Title: BOLA3 – BolA family member 3, Sus scrofa [A0A5G2RAT5]

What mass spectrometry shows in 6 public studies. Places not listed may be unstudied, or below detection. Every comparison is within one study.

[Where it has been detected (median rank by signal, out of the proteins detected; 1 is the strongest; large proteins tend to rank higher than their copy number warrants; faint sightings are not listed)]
• heart left ventricle [no. 660 of 2400 (2 studies, 630 to 690)]
• sperm [no. 800 of 1700 (1 study)]
• sperm [no. 1100 of 1800 (1 study)]
• anterior pituitary cells [no. 3300 of 6400 (1 study)]
• pancreas [no. 3800 of 6900 (1 study)]